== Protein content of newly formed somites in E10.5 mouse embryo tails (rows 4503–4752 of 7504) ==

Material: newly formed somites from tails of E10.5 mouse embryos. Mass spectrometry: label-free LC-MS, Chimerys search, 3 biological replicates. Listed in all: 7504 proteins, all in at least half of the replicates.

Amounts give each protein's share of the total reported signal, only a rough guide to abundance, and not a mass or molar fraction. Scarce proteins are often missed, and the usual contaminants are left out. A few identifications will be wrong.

rank,symbol,protein name,abundance (ppm)
4503,Prrx2,Paired mesoderm homeobox protein 2,9.3
4504,Tjap1,Tight junction-associated protein 1,9.3
4505,Trappc13,Trafficking protein particle complex subunit 13,9.3
4506,Yif1b,Protein YIF1B,9.2
4507,Man2b1,Lysosomal alpha-mannosidase,9.2
4508,Abi2,Abi2 protein,9.2
4509,Mrpl50,Large ribosomal subunit protein mL50,9.2
4510,Pcolce,Procollagen C-endopeptidase enhancer 1,9.2
4511,Hspa4l,Heat shock 70 kDa protein 4L,9.2
4512,Mib1,Mib1 protein,9.2
4513,Rps6kb1,Ribosomal protein S6 kinase,9.2
4514,Senp6,Sentrin-specific protease 6,9.2
4515,Des,Desmin,9.2
4516,Smn1,Survival motor neuron protein,9.2
4517,Vamp4,Vesicle-associated membrane protein 4,9.2
4518,Ess2,"Expressed sequence 2 embryonic lethal, isoform CRA_a",9.2
4519,Ppp1r13l,RelA-associated inhibitor,9.2
4520,Tmem263,Transmembrane protein 263,9.2
4521,Mrpl57,Large ribosomal subunit protein mL63,9.2
4522,Adat1,tRNA-specific adenosine deaminase 1,9.1
4523,Gstk1,Glutathione S-transferase kappa 1,9.1
4524,Pip4k2c,Phosphatidylinositol 5-phosphate 4-kinase type-2 gamma,9.1
4525,Q80WR5,UPF0688 protein C1orf174 homolog,9.1
4526,Pdgfrb,Platelet-derived growth factor receptor beta,9.1
4527,Hoxc12,Homeobox protein Hox-C12,9.1
4528,Tsc22d3,TSC22 domain family protein 3,9.1
4529,Pop4,Ribonuclease P protein subunit p29,9.1
4530,Mrpl53,Large ribosomal subunit protein mL53,9.1
4531,F11r,Junctional adhesion molecule A,9.1
4532,Rbm38,RNA-binding protein 38,9
4533,Ankzf1,Ankyrin repeat and zinc finger domain-containing protein 1,9
4534,Smyd3,Histone-lysine N-methyltransferase,9
4535,Pikfyve,1-phosphatidylinositol 3-phosphate 5-kinase,9
4536,Usf2,Upstream stimulatory factor 2,9
4537,Ift70a1,Intraflagellar transport protein 70A1,9
4538,Adar,Double-stranded RNA-specific adenosine deaminase,9
4539,Cuedc2,CUE domain-containing protein 2,9
4540,Trappc1,"Trafficking protein particle complex 1, isoform CRA_b",9
4541,Tlk1,Serine/threonine-protein kinase tousled-like 1,9
4542,Lrrc57,Leucine rich repeat containing 57,9
4543,Gab1,GRB2-associated-binding protein 1,9
4544,Actr8,Actin-related protein 8,8.9
4545,Cep43,Centrosomal protein 43,8.9
4546,Commd8,COMM domain containing 8,8.9
4547,Eif1ad,Probable RNA-binding protein EIF1AD,8.9
4548,Bak1,Bcl-2 homologous antagonist/killer,8.9
4549,Ncoa3,Nuclear receptor coactivator 3,8.9
4550,Prr12,Proline-rich protein 12,8.9
4551,Chmp7,Charged multivesicular body protein 7,8.9
4552,Epn1,Epsin-1,8.9
4553,Ammecr1l,Putative uncharacterized protein,8.9
4554,Pex5,Peroxisomal targeting signal 1 receptor,8.9
4555,Kat8,Histone acetyltransferase KAT8,8.9
4556,Bcl9,B-cell CLL/lymphoma 9 protein,8.9
4557,Ankrd50,Ankyrin repeat domain 50,8.9
4558,Nucb2,Nucleobindin-2,8.8
4559,Wwc1,Protein KIBRA,8.8
4560,Znf318,Zinc finger protein 318,8.8
4561,Znf503,Zinc finger protein 503,8.8
4562,Ramac,RNA guanine-N7 methyltransferase activating subunit,8.8
4563,Fzd1,Frizzled-1,8.8
4564,Mt1,Metallothionein-1,8.8
4565,Spindoc,Spindlin interactor and repressor of chromatin-binding protein,8.8
4566,Cdca7l,Cell division cycle-associated 7-like protein,8.8
4567,Rrp36,Ribosomal RNA-processing protein 36 homolog,8.8
4568,Gpc2,Glypican-2,8.8
4569,Gopc,Golgi-associated PDZ and coiled-coil motif-containing protein,8.8
4570,Acot13,Putative uncharacterized protein,8.8
4571,Pcbd1,Pterin-4-alpha-carbinolamine dehydratase,8.7
4572,Tubb2a,Tubulin beta-2A chain,8.7
4573,Ndn,Necdin,8.7
4574,Arhgap31,CDC42 GTPase-activating protein,8.7
4575,Nedd8,Ubiquitin-like protein NEDD8,8.7
4576,Rad18,E3 ubiquitin-protein ligase RAD18,8.7
4577,Inpp5b,"Type II inositol 1,4,5-trisphosphate 5-phosphatase",8.7
4578,Stx7,Syntaxin-7,8.7
4579,Gpalpp1,GPALPP motifs-containing protein 1,8.7
4580,Gle1,mRNA export factor GLE1,8.7
4581,Atg16l1,Autophagy-related protein 16-1,8.7
4582,Plin2,Perilipin-2,8.7
4583,Q9CWU4,UPF0690 protein C1orf52 homolog,8.7
4584,Stx18,Syntaxin-18,8.7
4585,Szrd1,SUZ RNA-binding domain-containing,8.7
4586,Ptpn14,Tyrosine-protein phosphatase non-receptor type 14,8.6
4587,Slc12a4,Solute carrier family 12 member 4,8.6
4588,Mcu,"Calcium uniporter protein, mitochondrial",8.6
4589,Dnm1,Dynamin-1,8.6
4590,Osbpl8,Oxysterol-binding protein-related protein 8,8.6
4591,Trub1,Pseudouridylate synthase TRUB1,8.6
4592,Med25,Mediator of RNA polymerase II transcription subunit 25,8.6
4593,Dpp8,Dipeptidyl peptidase 8,8.6
4594,Slc1a5,Amino acid transporter,8.6
4595,Akt3,Thymoma viral proto-oncogene 3,8.6
4596,Q3TKD9,ATP synthase subunit a,8.6
4597,Trnau1ap,tRNA selenocysteine 1-associated protein 1,8.6
4598,Camsap2,Calmodulin-regulated spectrin-associated protein 2,8.6
4599,Helb,DNA helicase B,8.6
4600,Celsr1,Cadherin EGF LAG seven-pass G-type receptor 1,8.5
4601,Tbc1d4,TBC1 domain family member 4,8.5
4602,Wdr62,WD repeat-containing protein 62,8.5
4603,Ell,RNA polymerase II elongation factor ELL,8.5
4604,Znf280d,Zinc finger protein 280D,8.5
4605,Tnfaip8,Tumor necrosis factor alpha-induced protein 8,8.5
4606,Lnpep,Leucyl-cystinyl aminopeptidase,8.5
4607,Lars2,"Leucyl-tRNA synthetase, mitochondrial",8.4
4608,Dcaf5,Putative uncharacterized protein,8.4
4609,Svbp,"Coiled-coil domain containing 23, isoform CRA_c",8.4
4610,Slc1a4,Amino acid transporter,8.4
4611,Tmem9,Proton-transporting V-type ATPase complex assembly regulator TMEM9,8.4
4612,Plxna2,Plexin-A2,8.4
4613,Nek6,Serine/threonine-protein kinase Nek6,8.4
4614,Wipf2,WAS/WASL-interacting protein family member 2,8.4
4615,Vps41,Vacuolar protein sorting-associated protein 41 homolog,8.4
4616,Trim2,Tripartite motif-containing protein 2,8.4
4617,Aldh3a2,Aldehyde dehydrogenase,8.4
4618,Dph5,Diphthine methyl ester synthase,8.4
4619,Vps13a,Intermembrane lipid transfer protein VPS13A,8.4
4620,Lsr,Lipolysis-stimulated lipoprotein receptor,8.4
4621,Twsg1,Twisted gastrulation protein homolog 1,8.4
4622,Stam2,Signal transducing adapter molecule 2,8.4
4623,Clk3,Dual specificity protein kinase CLK3,8.4
4624,Cthrc1,Collagen triple helix repeat containing 1,8.4
4625,Tor1b,Torsin-1B,8.4
4626,Ift172,Intraflagellar transport protein 172 homolog,8.4
4627,S100a10,Protein S100-A10,8.4
4628,Cyb5r1,NADH-cytochrome b5 reductase 1,8.3
4629,Cdca3,Cell division cycle-associated protein 3,8.3
4630,Ice1,Little elongation complex subunit 1,8.3
4631,Fiz1,MFLJ00416 protein,8.3
4632,Osbpl3,Oxysterol-binding protein,8.3
4633,Ptrhd1,Putative peptidyl-tRNA hydrolase PTRHD1,8.3
4634,Fam210a,Protein FAM210A,8.3
4635,Slc25a51,Solute carrier family 25 member 51,8.3
4636,Man1a2,"Mannosyl-oligosaccharide 1,2-alpha-mannosidase IB",8.3
4637,Fkbp11,Peptidyl-prolyl cis-trans isomerase FKBP11,8.3
4638,Pias1,Protein inhibitor of activated STAT 1,8.3
4639,Fn3krp,Ketosamine-3-kinase,8.3
4640,Ice2,Little elongation complex subunit 2,8.3
4641,Mical3,[F-actin]-monooxygenase MICAL3,8.3
4642,Mfsd10,Major facilitator superfamily domain-containing protein 10,8.3
4643,Gripap1,GRIP1-associated protein 1,8.3
4644,Agap1,"Arf-GAP with GTPase, ANK repeat and PH domain-containing protein 1",8.3
4645,Fgfr1,Fibroblast growth factor receptor,8.2
4646,Stxbp6,Putative uncharacterized protein,8.2
4647,Fbxo3,F-box only protein 3,8.2
4648,Dph7,Diphthine methyltransferase,8.2
4649,Endod1,MKIAA0830 protein,8.2
4650,Slc44a2,Choline transporter-like protein 2,8.2
4651,Mrpl35,Large ribosomal subunit protein bL35m,8.2
4652,Ehd2,EH domain-containing protein 2,8.2
4653,Gclc,"Glutamate-cysteine ligase, catalytic subunit, isoform CRA_c",8.2
4654,Acot8,"Acyl-CoA thioesterase 8, isoform CRA_c",8.2
4655,Atat1,Alpha-tubulin N-acetyltransferase 1,8.2
4656,Ndufaf4,NADH dehydrogenase [ubiquinone] 1 alpha subcomplex assembly factor 4,8.2
4657,Sephs2,"Selenide, water dikinase 2",8.2
4658,Tmem119,Transmembrane protein 119,8.2
4659,Lactb2,Endoribonuclease LACTB2,8.2
4660,Pms2,Mismatch repair endonuclease PMS2,8.2
4661,Gc,Vitamin D-binding protein,8.2
4662,Efnb1,"Ephrin B1, isoform CRA_a",8.1
4663,Ednra,Endothelin-1 receptor,8.1
4664,Nt5dc1,5'-nucleotidase domain-containing protein 1,8.1
4665,Hpx,Hemopexin,8.1
4666,Mex3b,RNA-binding protein MEX3B,8.1
4667,Serpina3k,Serine protease inhibitor A3K,8.1
4668,Dhrs13,Dehydrogenase/reductase SDR family member 13,8.1
4669,Usp16,Ubiquitin carboxyl-terminal hydrolase 16,8.1
4670,B4gat1,"Beta-1,4-glucuronyltransferase 1",8.1
4671,Rabgef1,Rab5 GDP/GTP exchange factor,8.1
4672,Tti2,TELO2-interacting protein 2,8.1
4673,Uhrf1bp1,MKIAA4127 protein,8.1
4674,Polg,DNA polymerase subunit gamma-1,8.1
4675,Tmem30a,Cell cycle control protein 50A,8.1
4676,Cep170b,Centrosomal protein of 170 kDa protein B,8.1
4677,Amacr,Alpha-methylacyl-CoA racemase,8
4678,Ctif,CBP80/20-dependent translation initiation factor,8
4679,Dysf,Dysferlin,8
4680,Baz1a,Bromodomain adjacent to zinc finger domain protein 1A,8
4681,Rrn3,RNA polymerase I-specific transcription initiation factor RRN3,8
4682,Igsf3,Immunoglobulin superfamily member 3,8
4683,Tmem126a,Transmembrane protein 126A,8
4684,Sh2b1,SH2B adapter protein 1,8
4685,Mettl4,N(6)-adenine-specific methyltransferase METTL4,8
4686,Kbtbd11,Kelch repeat and BTB domain-containing protein 11,8
4687,Ahsp,Alpha-hemoglobin stabilizing protein,8
4688,Ebf2,Transcription factor COE2,8
4689,Rhoc,Rho-related GTP-binding protein RhoC,8
4690,Rab22a,Ras-related protein Rab-22A,8
4691,ND4,NADH-ubiquinone oxidoreductase chain 4,8
4692,Desi1,Desumoylating isopeptidase 1,8
4693,Dennd5b,DENN domain-containing protein 5B,7.9
4694,Txn2,"Thioredoxin, mitochondrial",7.9
4695,Alkbh8,tRNA (carboxymethyluridine(34)-5-O)-methyltransferase ALKBH8,7.9
4696,Sapcd2,Suppressor APC domain-containing protein 2,7.9
4697,Q9D7E4,UPF0449 protein C19orf25 homolog,7.9
4698,Rdh13,Retinol dehydrogenase 13,7.9
4699,Zfyve16,Zinc finger FYVE domain-containing protein 16,7.9
4700,Fxn,Frataxin,7.9
4701,Lgalsl,Galectin-related protein,7.9
4702,Akap11,A kinase (PRKA) anchor protein 11,7.9
4703,Zfand5,AN1-type zinc finger protein 5,7.9
4704,Hebp1,Heme binding protein 1,7.9
4705,Ankrd49,Ankyrin repeat domain-containing protein 49,7.9
4706,Uck1,Uridine kinase,7.9
4707,Alg5,Putative uncharacterized protein,7.9
4708,Ech1,"Delta(3,5)-Delta(2,4)-dienoyl-CoA isomerase, mitochondrial",7.9
4709,Nubp1,Cytosolic Fe-S cluster assembly factor NUBP1,7.9
4710,Rnf14,E3 ubiquitin-protein ligase RNF14,7.9
4711,Habp4,Intracellular hyaluronan-binding protein 4,7.9
4712,Cds2,Phosphatidate cytidylyltransferase 2,7.9
4713,Trip4,Activating signal cointegrator 1,7.9
4714,Mmp2,Matrix metallopeptidase 2,7.9
4715,Apom,Apolipoprotein M,7.9
4716,Hax1,HCLS1-associated protein X-1,7.9
4717,Haus8,HAUS augmin-like complex subunit 8,7.9
4718,Atf2,Cyclic AMP-dependent transcription factor ATF-2,7.8
4719,Mkrn2,E3 ubiquitin-protein ligase makorin-2,7.8
4720,Sigmar1,Sigma non-opioid intracellular receptor 1,7.8
4721,Osbpl10,Oxysterol-binding protein-related protein 10,7.8
4722,Stx6,Putative uncharacterized protein,7.8
4723,Tcf7l1,Transcription factor 3,7.8
4724,Rhob,Rho-related GTP-binding protein RhoB,7.8
4725,Lix1l,LIX1-like protein,7.8
4726,Znf574,Zinc finger protein 574,7.8
4727,Tmeff1,Tomoregulin-1,7.8
4728,Psmc3ip,Homologous-pairing protein 2 homolog,7.8
4729,Hras,GTPase HRas,7.8
4730,Knstrn,Small kinetochore-associated protein,7.8
4731,Gnai1,Guanine nucleotide-binding protein G(i) subunit alpha-1,7.8
4732,Ttc28,Tetratricopeptide repeat protein 28,7.8
4733,Hic2,Hypermethylated in cancer 2 protein,7.8
4734,Cbll1,E3 ubiquitin-protein ligase Hakai,7.8
4735,Agpat1,1-acyl-sn-glycerol-3-phosphate acyltransferase,7.8
4736,Brf1,"BRF1 homolog, subunit of RNA polymerase III transcription initiation factor IIIB (S. cerevisiae)",7.8
4737,Gsdme,"Deafness, autosomal dominant 5 (Human)",7.8
4738,Gimap4,GTPase IMAP family member 4,7.8
4739,Mea1,Male-enhanced antigen 1,7.8
4740,Pde4d,Phosphodiesterase,7.7
4741,Emc7,"RIKEN cDNA 2900064A13, isoform CRA_b",7.7
4742,Tram1,Translocating chain-associated membrane protein,7.7
4743,Cert1,Ceramide transfer protein,7.7
4744,Tdp2,Tyrosyl-DNA phosphodiesterase 2,7.7
4745,Zfp644,Zinc finger protein 644,7.7
4746,Sec61a2,Protein transport protein Sec61 subunit alpha isoform 2,7.7
4747,Fkbpl,FK506-binding protein-like,7.7
4748,Lrch1,Putative uncharacterized protein,7.7
4749,Met,Hepatocyte growth factor receptor,7.7
4750,Pla2g4a,Cytosolic phospholipase A2,7.7
4751,Chd1l,Chromodomain-helicase-DNA-binding protein 1-like,7.7
4752,Pimreg,Protein PIMREG,7.7